Vitis vinifera VIT_01s0137g00180 Very-long-chain 3-oxoacyl-CoA reductase 1

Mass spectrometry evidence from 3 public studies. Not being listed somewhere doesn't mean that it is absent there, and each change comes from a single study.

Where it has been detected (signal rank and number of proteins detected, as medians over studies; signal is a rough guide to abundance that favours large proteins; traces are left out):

- berry skin	rank 590 of 1000 (1 study)
- berry mesocarp	rank 860 of 1400 (1 study)
- leaf (Vitis vinifera with Grapevine red blotch virus)	rank 1700 of 3000 (1 study)
- leaf	rank 1900 of 2900 (1 study)
- leaf petiole (Vitis vinifera with Grapevine red blotch virus)	rank 2600 of 4000 (1 study)
- leaf petiole	rank 2600 of 3900 (1 study)

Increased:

- post-veraison vs pre-veraison — berry mesocarp of Niagara Rosada grapevine — 1.9-fold (n=3)